## RPA1 (Replication protein A subunit) in Chlorocebus sabaeus

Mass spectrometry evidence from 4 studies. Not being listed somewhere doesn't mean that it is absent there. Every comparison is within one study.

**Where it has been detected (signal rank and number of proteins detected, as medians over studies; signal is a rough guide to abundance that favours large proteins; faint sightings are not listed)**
  COS-7 cells; #900 of 7900 (1 study)
  Vero E6 cells (Chlorocebus sabaeus with Severe acute respiratory syndrome coronavirus 2); #720 of 4400 (3 studies, 690 to 1800)
  Vero E6 cells; #1200 of 5100 (2 studies, 600 to 1700)